Title: Homo sapiens Phosphoglucomutase-1 (PGM1) (entries 1 to 254 of 1271)

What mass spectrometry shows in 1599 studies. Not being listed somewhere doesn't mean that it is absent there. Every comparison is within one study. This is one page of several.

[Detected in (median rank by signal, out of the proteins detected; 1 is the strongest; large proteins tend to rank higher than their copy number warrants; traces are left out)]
cartilage chondrocytes	no. 55 of 3100 (1 study)
hepatocytes	no. 64 of 3500 (7 studies, 34 to 150)
stem cell-derived cardiomyocyte aggregates	no. 71 of 4000 (1 study)
liver	no. 93 of 4700 (21 studies, middle half 63 to 150)
type 2 skeletal muscle fibers	no. 62 of 1900 (1 study)
skeletal muscle	no. 68 of 2100 (17 studies, middle half 54 to 99)
type 1 skeletal muscle fibers	no. 68 of 1900 (1 study)
primary hepatocytes	no. 110 of 4900 (3 studies, 100 to 140)
placenta barrier model	no. 150 of 7000 (1 study)
muscle-tendon tissue	no. 100 of 3000 (1 study)
UMRC-2 cells	no. 90 of 2400 (1 study)
adipocytes	no. 120 of 3700 (2 studies, 37 to 190)
bone marrow stromal stem cells	no. 120 of 3700 (1 study)
soleus muscle	no. 140 of 4700 (2 studies, 62 to 210)
osteoblasts	no. 170 of 7100 (1 study)
K029A cells	no. 170 of 6600 (1 study)
skeletal muscle fibers	no. 100 of 2200 (7 studies, 47 to 370)
right atrium	no. 160 of 5200 (2 studies, 140 to 190)
intervertebral disc	no. 84 of 1400 (1 study)
exocrine pancreas parenchyma	no. 110 of 2500 (1 study)
heart left ventricle	no. 130 of 3100 (5 studies, 95 to 290)
metastatic pancreatic ductal adenocarcinoma tumor	no. 190 of 7000 (1 study)
pancreatic islets	no. 160 of 4700 (3 studies, 120 to 380)
cardiac organoids	no. 170 of 5200 (2 studies, 150 to 190)
bone marrow stromal cells	no. 130 of 2800 (2 studies, 120 to 150)
infrarenal aorta	no. 120 of 2300 (1 study)
cartilage	no. 64 of 620 (1 study)
lymph node perfusate	no. 100 of 1500 (1 study)
NT2-D1 cells	no. 180 of 4800 (1 study)
articular chondrocytes	no. 170 of 4000 (2 studies, 81 to 260)
Tig120 fibroblasts	no. 160 of 3500 (1 study)
urothelial tumor cells	no. 170 of 3700 (1 study)
visceral adipose tissue	no. 130 of 2300 (3 studies, 110 to 260)
OCI-Ly1 cells	no. 250 of 7900 (1 study)
left ventricle	no. 200 of 5000 (5 studies, 140 to 340)
synovial membrane	no. 240 of 7000 (1 study)
left atrium	no. 210 of 5300 (1 study)
differentiated neural progenitor cells	no. 220 of 5900 (1 study)
nasal mucosa	no. 180 of 4000 (1 study)
kidney tubular epithelial cells	no. 280 of 9200 (1 study)
HCC827 cells	no. 200 of 4500 (2 studies, 75 to 320)
liver spheroids	no. 180 of 3700 (2 studies, 170 to 190)
pancreatic neuroendocrine neoplasm	no. 250 of 7000 (1 study)
olfactory bulb	no. 170 of 3000 (2 studies, 140 to 200)
SiHa cells (Homo sapiens with Human papillomavirus type 16)	no. 190 of 3900 (1 study)
MDA-MB-231-LM2 cells	no. 230 of 5600 (1 study)
neutrophils	no. 170 of 2900 (5 studies, 86 to 620)
cultured breast cell line	no. 260 of 6900 (1 study)
pancreas	no. 200 of 3600 (6 studies, 190 to 460)
lymph node	no. 150 of 2000 (1 study)
iPSC-derived cardioids	no. 230 of 4600 (1 study)
ovarian carcinoma	no. 220 of 4400 (1 study)
urothelial tumoroids	no. 210 of 3800 (1 study)
blood neutrophils	no. 210 of 3800 (9 studies, middle half 200 to 270)
low-density neutrophils	no. 200 of 3200 (1 study)
coronary artery smooth muscle cells	no. 210 of 3600 (2 studies, 190 to 220)
PC-3 cells	no. 280 of 6400 (9 studies, middle half 230 to 440)
hepatocyte spheroids	no. 200 of 3200 (3 studies, 160 to 320)
BT-549 cells	no. 270 of 5900 (4 studies, 190 to 1400)
brainstem	no. 220 of 4000 (1 study)
bile	no. 160 of 2000 (2 studies, 100 to 210)
right ventricle myocardium	no. 180 of 2600 (1 study)
H292 cells	no. 150 of 1700 (1 study)
iPSC-derived retinal pigment epithelium	no. 310 of 7600 (1 study)
brown adipocytes	no. 200 of 3100 (1 study)
2102Ep cells	no. 210 of 3200 (1 study)
subcutaneous adipose tissue	no. 200 of 3100 (4 studies, 99 to 340)
left ventricle myocardium	no. 190 of 2700 (3 studies, 120 to 420)
H4 neuroglioma cells	no. 220 of 3500 (1 study)
exocrine pancreas	no. 280 of 5800 (2 studies, 260 to 310)
uterine fluid	no. 180 of 2400 (1 study)
heart	no. 200 of 2800 (5 studies, 190 to 480)
pancreatic stroma	no. 170 of 2000 (1 study)
A549-hACE2 cells	no. 320 of 6700 (1 study)
urothelial cells	no. 340 of 7500 (1 study)
RMG-1 cells	no. 200 of 2500 (1 study)
osteosarcoma cells	no. 340 of 7100 (1 study)
NCI-H838 cells	no. 230 of 3100 (1 study)
hESC-derived organoids	no. 350 of 7200 (1 study)
pericytes	no. 330 of 6500 (1 study)
endometrium	no. 260 of 4000 (1 study)
kidney tubulointerstitium	no. 340 of 6800 (1 study)
urothelial cells (Homo sapiens with BK polyomavirus)	no. 360 of 7500 (1 study)
CaOV3 cells	no. 300 of 5000 (1 study)
SK-MEL-239 cells	no. 290 of 4700 (1 study)
HK-2 cells (Homo sapiens with Severe acute respiratory syndrome coronavirus 2)	no. 280 of 4300 (1 study)
dorsolateral prefrontal cortex	no. 230 of 2800 (1 study)
articular cartilage	no. 260 of 3800 (2 studies, 210 to 320)
SK-MEL-28 cells	no. 360 of 7000 (2 studies, 310 to 400)
retina	no. 270 of 4100 (2 studies, 220 to 320)
ARPE-19 cells	no. 350 of 6600 (2 studies, 340 to 350)
breast milk	no. 92 of 460 (1 study)
UPMM2 cells	no. 230 of 3000 (1 study)
A549-hACE2 cells (Homo sapiens with Severe acute respiratory syndrome coronavirus 2)	no. 350 of 6700 (1 study)
medulla oblongata	no. 230 of 2900 (1 study)
premotor cortex	no. 260 of 3700 (1 study)
kidney cortex	no. 290 of 4600 (2 studies, 240 to 350)
pancreatic tumor	no. 310 of 5100 (4 studies, 230 to 430)
follicular fluid	no. 140 of 980 (1 study)
Huh7 cells (Homo sapiens with SARS coronavirus)	no. 350 of 6500 (1 study)
anterior lens capsule	no. 320 of 5500 (1 study)
U1 cells (Homo sapiens with Human immunodeficiency virus 1)	no. 350 of 6400 (1 study)
left atrial appendage	no. 200 of 2200 (1 study)
NCI-H292 cells	no. 200 of 2000 (1 study)
KG-1a cells	no. 340 of 6000 (1 study)
interventricular septum	no. 330 of 5400 (1 study)
GAMG cells	no. 370 of 7000 (2 studies, 330 to 420)
Huh7 cells (Homo sapiens with MERS coronavirus)	no. 370 of 6900 (1 study)
intestinal epithelial cell monolayers	no. 330 of 5500 (1 study)
NCI-H1568 cells	no. 380 of 7200 (1 study)
pleura	no. 340 of 5500 (1 study)
cervical squamous cell carcinoma cells	no. 370 of 6300 (1 study)
ovarian tumor	no. 390 of 7300 (3 studies, 300 to 500)
embryoid bodies	no. 390 of 7200 (1 study)
KGN cells	no. 300 of 4100 (3 studies, 110 to 460)
medulloblastoma	no. 410 of 7700 (2 studies, 170 to 650)
hippocampal graft (Homo sapiens with Mus musculus)	no. 410 of 7600 (1 study)
skin-derived mast cells	no. 300 of 4100 (1 study)
NCH82 cells	no. 240 of 2600 (1 study)
CHME3 cells	no. 290 of 3800 (1 study)
colon mucosa	no. 290 of 3700 (4 studies, 230 to 320)
cerebral cortex	no. 350 of 5500 (5 studies, 270 to 1000)
HFFF-TERT fibroblasts	no. 400 of 6900 (2 studies, 310 to 480)
granulosa cells	no. 300 of 4000 (4 studies, 180 to 350)
iris	no. 250 of 2800 (1 study)
HBEC3-KT cells	no. 330 of 4600 (1 study)
jejunal mucosa	no. 390 of 6400 (1 study)
platelets	no. 270 of 3100 (7 studies, 210 to 1100)
Hs 578T cells	no. 370 of 5600 (2 studies, 150 to 580)
pericytes (Homo sapiens with Human immunodeficiency virus 1 with Severe acute respiratory syndrome coronavirus 2)	no. 400 of 6500 (1 study)
adrenal medulla	no. 240 of 2400 (1 study)
Ewing sarcoma cells	no. 430 of 7300 (1 study)
SNU-C5 cells (Homo sapiens with Escherichia coli)	no. 480 of 9100 (1 study)
mammary epithelial and breast cancer cell lines	no. 330 of 4300 (1 study)
HFFF-TERT fibroblasts (Homo sapiens with Vaccinia virus)	no. 420 of 6900 (2 studies, 350 to 480)
cerebellum	no. 310 of 3700 (5 studies, 230 to 610)
ileum	no. 300 of 3500 (1 study)
NCI-H660 cells	no. 490 of 9500 (1 study)
melanoma	no. 440 of 7300 (3 studies, 300 to 710)
MDA-MB-468 cells	no. 380 of 5600 (5 studies, 190 to 430)
PSN1 cells	no. 480 of 8900 (1 study)
UPMM3 cells	no. 290 of 3200 (1 study)
thoracic aorta	no. 420 of 6800 (1 study)
colon goblet cells	no. 420 of 6800 (1 study)
prostate	no. 260 of 2500 (5 studies, 160 to 670)
pancreatic tumor epithelium	no. 290 of 3200 (1 study)
KM12L4a cells	no. 390 of 5600 (1 study)
NALM-6 cells	no. 470 of 8100 (1 study)
SNU-C5 cells	no. 470 of 8000 (1 study)
entorhinal cortex	no. 360 of 4800 (1 study)
Huh7 cells (Homo sapiens with Severe acute respiratory syndrome coronavirus 2)	no. 400 of 5900 (2 studies, 270 to 540)
myocardium	no. 280 of 2800 (1 study)
renal proximal tubular epithelial cells	no. 460 of 7500 (1 study)
UM-UC-3 cells	no. 340 of 4100 (2 studies, 320 to 370)
pancreatic tumor stroma	no. 240 of 1900 (1 study)
intervertebral disc (Homo sapiens with Mycobacterium tuberculosis)	no. 200 of 1400 (1 study)
jejunal enterocytes	no. 430 of 6200 (1 study)
blood platelets	no. 280 of 2600 (4 studies, 180 to 370)
fibroblasts (Homo sapiens with human cytomegalovirus)	no. 440 of 6600 (1 study)
glioma stem cells	no. 460 of 7000 (3 studies, 440 to 670)
renal proximal tubular epithelial cells (Homo sapiens with BK polyomavirus)	no. 470 of 7500 (1 study)
dentate gyrus	no. 380 of 4900 (1 study)
U-87 MG cells	no. 390 of 5200 (4 studies, 320 to 1500)
hippocampus	no. 360 of 4100 (4 studies, 290 to 480)
cerebellar cortex	no. 210 of 1500 (1 study)
pericytes (Homo sapiens with Severe acute respiratory syndrome coronavirus 2)	no. 440 of 6500 (1 study)
brain	no. 380 of 4700 (5 studies, 250 to 610)
bone marrow mesenchymal stromal cells	no. 390 of 4800 (2 studies, 140 to 630)
lung adenocarcinoma cells	no. 420 of 5600 (3 studies, 180 to 620)
glioblastoma tumor	no. 310 of 3100 (1 study)
intermediate monocytes	no. 360 of 4100 (1 study)
OECM-1 cells	no. 460 of 6700 (1 study)
lentoid bodies	no. 530 of 8700 (1 study)
peripheral blood mononuclear cells	no. 440 of 5900 (5 studies, 150 to 600)
outer annulus fibrosus	no. 220 of 1500 (1 study)
SK-N-SH cells (Homo sapiens with Severe acute respiratory syndrome coronavirus 2)	no. 390 of 4600 (1 study)
skeletal muscle myotubes	no. 330 of 3400 (2 studies, 140 to 530)
HFFF2 cells (Homo sapiens with Human betaherpesvirus 5)	no. 470 of 6800 (1 study)
MDA-MB-231 cells	no. 370 of 4100 (40 studies, middle half 260 to 580)
cortical organoids	no. 410 of 4900 (4 studies, 190 to 830)
ABC-1 cells	no. 340 of 3300 (1 study)
colon submucosa/wall	no. 320 of 3000 (1 study)
bone marrow mesenchymal stem cells	no. 370 of 4000 (3 studies, 340 to 520)
trophoblast stem cells	no. 430 of 5200 (2 studies, 210 to 650)
adipose tissue mast cells	no. 320 of 3000 (1 study)
thyroid gland	no. 380 of 4000 (3 studies, 130 to 570)
liver microtissues	no. 220 of 1300 (1 study)
perirhinal cortex	no. 420 of 4900 (1 study)
U937 cells	no. 440 of 5400 (6 studies, 230 to 620)
iPSC-derived cardiac cells	no. 500 of 6800 (1 study)
LM2 cells	no. 520 of 7400 (1 study)
hepatic progenitor cells	no. 350 of 3400 (1 study)
upper respiratory tract swabs (Homo sapiens with Severe acute respiratory syndrome coronavirus 2)	no. 210 of 1200 (1 study)
WM239A cells	no. 510 of 7200 (1 study)
Huh7 xenograft tumor (Homo sapiens with Mus musculus)	no. 400 of 4400 (1 study)
giant cell tumor of bone cells	no. 510 of 7000 (1 study)
frontal cortex	no. 360 of 3500 (6 studies, 200 to 540)
CA1 region of hippocampus	no. 440 of 5300 (1 study)
myoblasts	no. 320 of 2700 (2 studies, 240 to 400)
SUM159PT cells	no. 460 of 5600 (5 studies, 220 to 1200)
SKOV3-IP1 cells	no. 490 of 6300 (1 study)
786-O cells	no. 250 of 1600 (3 studies, 58 to 620)
CD4+CCR6+ T cells	no. 440 of 5000 (1 study)
MKN cells	no. 300 of 2200 (1 study)
prostate cancer organoids	no. 530 of 7100 (1 study)
meningioma	no. 210 of 1100 (3 studies, 140 to 420)
HepAD38 cells	no. 420 of 4400 (1 study)
skin mast cells	no. 340 of 2900 (1 study)
Merkel cell carcinoma xenograft tumor (Homo sapiens with Mus musculus)	no. 650 of 11000 (1 study)
GP2d cells	no. 500 of 6200 (1 study)
OKF6/TERT1 cells	no. 410 of 4100 (1 study)
COR-L24 cells	no. 590 of 8500 (1 study)
CFPAC-1 cells	no. 300 of 2200 (2 studies, 270 to 330)
SNU-423 cells	no. 520 of 6600 (1 study)
triple-negative breast cancer cells	no. 310 of 2300 (1 study)
breast	no. 330 of 2600 (5 studies, 180 to 450)
tubulointerstitium	no. 230 of 1300 (1 study)
mesenchymal stem cells	no. 520 of 6300 (3 studies, 300 to 890)
retinal pigment epithelium	no. 550 of 7100 (1 study)
mesangial cells	no. 540 of 6800 (1 study)
HEK293T cells (Homo sapiens with Severe acute respiratory syndrome coronavirus 2)	no. 480 of 5200 (1 study)
N/TERT keratinocytes	no. 460 of 4700 (1 study)
testicular peritubular cells	no. 340 of 2600 (2 studies, 300 to 380)
colon	no. 440 of 4300 (9 studies, middle half 370 to 490)
enteroids	no. 530 of 6300 (1 study)
KCNR cells	no. 630 of 8700 (1 study)
honeycomb cyst airway	no. 400 of 3500 (1 study)
Huh1 cells	no. 510 of 5900 (2 studies, 350 to 670)
fibroblasts (Homo sapiens with Murine respirovirus)	no. 580 of 7300 (1 study)
BJ fibroblasts	no. 340 of 2500 (1 study)
3D bone model	no. 390 of 3300 (1 study)
tumor	no. 540 of 6200 (1 study)
Calu-3 cells (Homo sapiens with Severe acute respiratory syndrome coronavirus 2)	no. 590 of 7400 (4 studies, 390 to 840)
bone marrow mesenchymal progenitor cells	no. 400 of 3500 (1 study)
LOUCY cells	no. 420 of 3600 (1 study)
myoblasts (Homo sapiens with Zika virus)	no. 400 of 3300 (1 study)
Hs68 cells	no. 240 of 1200 (1 study)
SW1990 cells	no. 580 of 7000 (1 study)
inner annulus fibrosus	no. 220 of 970 (1 study)
white matter	no. 360 of 2600 (5 studies, 270 to 650)
meninges	no. 370 of 2800 (2 studies, 360 to 380)
telencephalic organoids	no. 540 of 5900 (1 study)
urinary bladder	no. 390 of 3100 (2 studies, 210 to 580)
cancer-associated fibroblasts	no. 580 of 6700 (2 studies, 570 to 600)
SK-BR-3 cells	no. 540 of 5600 (3 studies, 280 to 2500)
LNCaP AI cells	no. 590 of 6700 (1 study)
H4 cells	no. 520 of 5100 (1 study)
NCI-H1975 cells	no. 530 of 5500 (2 studies, 400 to 660)
SH-SY5Y cells	no. 610 of 7100 (16 studies, middle half 530 to 770)
skin tumor	no. 580 of 6500 (1 study)
HCC1937 cells	no. 460 of 4100 (1 study)
AGS cells	no. 530 of 5300 (3 studies, 410 to 1200)
pancreatic cancer cell lines	no. 430 of 3500 (1 study)
QH cells	no. 440 of 3500 (1 study)